cysteine synthase (cysM) in Clostridioides difficile [Q186M0]

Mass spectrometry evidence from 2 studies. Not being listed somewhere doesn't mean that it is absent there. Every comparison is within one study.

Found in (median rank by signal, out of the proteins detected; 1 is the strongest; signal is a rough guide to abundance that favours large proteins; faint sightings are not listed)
cultured cells	rank 1000 of 1900 (1 study)
cultured cells (Clostridioides difficile with Agathobacter rectalis)	rank 1200 of 1700 (1 study)

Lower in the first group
Clostridioides difficile ATCC 9689 cells grown in RCM medium in a transwell bottom chamber; co-culture with Bifidobacterium longum (separated by transwell membrane, 10 h) vs monoculture: 1.6× (n=4)